**Secreted proteins in E8-medium conditioned medium from untreated human fibroblasts (rows 1–331 of 1324)**

Untreated human fibroblasts were kept in E8, a defined serum-free medium that contains insulin and transferrin among its supplements. The conditioned medium was then concentrated and profiled by label-free proteomics. These untreated cells were the baseline for a study of senescence caused by the Salmonella typhoid toxin, a DNA-damaging bacterial genotoxin.

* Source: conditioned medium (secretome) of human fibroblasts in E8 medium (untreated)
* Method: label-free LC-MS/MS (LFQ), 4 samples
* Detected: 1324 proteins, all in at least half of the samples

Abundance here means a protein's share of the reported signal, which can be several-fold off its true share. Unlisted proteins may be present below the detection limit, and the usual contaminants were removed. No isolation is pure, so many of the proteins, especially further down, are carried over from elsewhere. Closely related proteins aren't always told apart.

gene	share (%)
SERPINE1	4.9
FN1	3.2
TIMP1	2.3
SPARC	2.1
SEMA7A	1.9
CCN2	1.4
STC1	1.2
AGRN	1.1
IGFBP7	0.91
THBS1	0.85
EFEMP1	0.82
NRP1	0.75
LGALS3BP	0.74
GAPDH	0.69
PLAU	0.69
COL4A2	0.61
CD44	0.59
APP	0.58
QSOX1	0.58
ANPEP	0.56
SPOCK1	0.5
HSPA8	0.5
COL6A1	0.47
ENO1	0.43
HSP90AB1	0.42
LOXL2	0.42
ACTN4	0.39
ACTG1	0.39
COL6A3	0.37
APLP2	0.34
PPIA	0.33
CLSTN1	0.33
LAMC1	0.32
NRP2	0.31
LAMC2	0.3
CFI	0.29
MMP2	0.29
SRGN	0.28
TNFRSF10B	0.28
NUCB1	0.28
PGK1	0.27
PKM	0.27
SERPINE2	0.27
PLAUR	0.27
LTBP1	0.26
VIM	0.25
ALCAM	0.25
FSTL1	0.25
CST3	0.24
CRIM1	0.24
FLNA	0.24
GPC1	0.23
PFN1	0.23
LAMB1	0.22
SRPX	0.22
PRNP	0.22
LDHB	0.21
THBS2	0.21
CDH2	0.19
ALDOA	0.19
NID1	0.19
LAMB3	0.19
PLXNA1	0.19
SDF4	0.19
AXL	0.18
HSPA5	0.18
TPI1	0.18
INS/INS-IGF2	0.18
SLC3A2	0.17
LDHA	0.17
CD109	0.17
ACTN1	0.17
MMP9	0.17
CCN1	0.16
B2M	0.16
TKT	0.16
LDLR	0.16
FGF2	0.15
MMP1	0.15
HSP90AA1	0.15
MSN	0.15
TUBA1B	0.14
PTPRK	0.14
CFL1	0.14
EEF2	0.14
ITGA2	0.14
STC2	0.13
MMP14	0.13
SOD1	0.13
VCL	0.13
LGALS1	0.13
FLNB	0.13
ECM1	0.12
YWHAE	0.12
LAMA5	0.12
PPIB	0.12
SDCBP	0.12
PSAP	0.12
ITGB1	0.11
CLU	0.11
FBN1	0.11
IGF2R	0.11
EIF5A/EIF5AL1	0.11
TUBB4B	0.11
COL4A1	0.11
SDC1	0.11
AMIGO2	0.11
TMEM132A	0.1
PTPRF	0.1
CD81	0.1
CLEC11A	0.1
PGAM1	0.1
FUCA2	0.099
MCAM	0.098
ACTA1/ACTC1/ACTG2/…	0.098
IGHA1	0.097
TNC	0.096
ADAM19	0.096
PRDX1	0.093
HLA-A	0.093
MET	0.092
GAS6	0.091
PLS3	0.091
LNPEP	0.09
MYH9	0.09
EPHA2	0.088
ADAM10	0.085
FASN	0.084
TXN	0.083
EEF1A1/EEF1A1P5	0.083
LAMA4	0.083
ITGA5	0.082
JAG1	0.08
TLN1	0.078
ITGA3	0.076
CLIC1	0.075
PNP	0.074
WDR1	0.074
CALU	0.074
GDI2	0.074
LTBP3	0.073
CFB	0.073
DAG1	0.072
CTSB	0.072
GALNT2	0.07
CLTC	0.07
ARHGDIA	0.07
INHBA	0.069
ANXA2/ANXA2P2	0.069
HSPA4	0.068
GPI	0.068
EIF4A1	0.067
IGKC	0.066
ESM1	0.065
ITGA6	0.065
PROCR	0.064
EHD4	0.063
TXNRD1	0.063
TAGLN2	0.063
HSP90B1	0.063
PTGFRN	0.062
RPS27A/UBC/UBB	0.062
HP	0.062
DCBLD2	0.061
YWHAZ	0.061
GSTP1	0.06
TFRC	0.06
CDH11	0.06
RPL12	0.059
BSG	0.056
FAT1	0.056
IL11	0.056
MIF	0.055
ALB	0.055
PRDX6	0.055
RPLP2	0.055
LCP1	0.055
PLOD3	0.054
PTK7	0.054
PSAT1	0.054
LIF	0.053
HEXB	0.053
PTX3	0.052
CCT8	0.052
CDH13	0.052
NME2	0.051
EEF1G	0.051
ANP32B	0.051
MDH1	0.05
PLOD1	0.05
RPL10A	0.05
PCDH1	0.049
PDCD6IP	0.048
DSG2	0.048
LMAN2	0.048
BMP1	0.048
CD82	0.047
CANT1	0.046
CALR	0.046
PEBP1	0.046
PGD	0.045
PRSS23	0.044
RPS12	0.044
GGH	0.044
GOLM1	0.044
RACK1	0.044
PLEC	0.043
PLXNB2	0.043
ULBP2	0.043
GSTO1	0.043
GANAB	0.042
PCDHGC3	0.041
IPO5	0.04
SRPX2	0.04
CCT3	0.04
TGFB1	0.039
PXDN	0.039
GLG1	0.039
SH3BGRL3	0.039
PGLYRP2	0.038
EPHB2	0.038
EEF1B2	0.038
FSCN1	0.038
PA2G4	0.038
ACLY	0.037
FAM3C	0.037
MRC2	0.037
FABP5	0.037
EHD1	0.037
IQGAP1	0.036
GLO1	0.036
EIF6	0.036
CHST11	0.036
EXT2	0.036
DDX39B	0.036
NAMPT	0.036
SLC1A5	0.036
HSPA1A/HSPA1B	0.035
YWHAQ	0.035
TPM3	0.035
STIP1	0.035
TMSB10	0.034
SPP1	0.034
ENG	0.034
UBA1	0.034
PPA1	0.034
CACHD1	0.034
PLXNA2	0.034
NARS1	0.034
P4HB	0.033
PVR	0.033
FKBP1A	0.032
PARK7	0.032
RPLP0/RPLP0P6	0.032
TIMP2	0.031
CAP1	0.031
MDH2	0.031
AHNAK	0.031
TWSG1	0.031
PDIA3	0.031
COL12A1	0.031
GALNT1	0.031
LOXL3	0.031
RNH1	0.031
CSRP1	0.03
RPSA	0.03
HSPH1	0.03
RPS3	0.029
B4GALT1	0.029
PCNA	0.029
TENM3	0.029
TARS1	0.029
DBI	0.029
TPT1	0.028
TINAGL1	0.028
CSTB	0.028
ATP1A1	0.028
ACAT2	0.028
RCN1	0.028
CCT2	0.028
PTPRG	0.028
COL6A2	0.027
NCL	0.027
DNAJB11	0.027
PSMA6	0.027
NCAM1	0.027
HSPA13	0.027
CSE1L	0.027
PTGES3	0.027
PSMA5	0.027
VEGFC	0.027
COL5A1	0.027
CD59	0.027
FDPS	0.026
MELTF	0.026
RANBP1	0.026
ATIC	0.026
CCT4	0.025
VCAN	0.025
FBLN1	0.025
MTPN	0.025
CACYBP	0.025
GOT1	0.025
IL6ST	0.025
EXT1	0.025
PRKCSH	0.025
CLSTN3	0.024
RAN	0.024
NPEPPS	0.024
PSMB1	0.024
NTM	0.024
ACTR3	0.024
PAPPA	0.024
DDB1	0.024
CPE	0.024
KIRREL1	0.024
NUCB2	0.024
NACA	0.024
OAF	0.024
RAB7A	0.024
IGHG4	0.024
CLIC4	0.023
IGFBP6	0.023
FHOD1	0.023
KPNB1	0.023
CTSD	0.023
HEXA	0.023
CAPZA2	0.023
CAND1	0.022
TENM2	0.022
LTBP4	0.022

The cell-derived proteins near the top are mostly secreted or matricellular. They include plasminogen activator inhibitor 1, fibronectin, TIMP1, SPARC, semaphorin-7A, CCN2 and stanniocalcin-1, and several of these are TGFβ targets. Residual serum proteins can carry over into media like this one.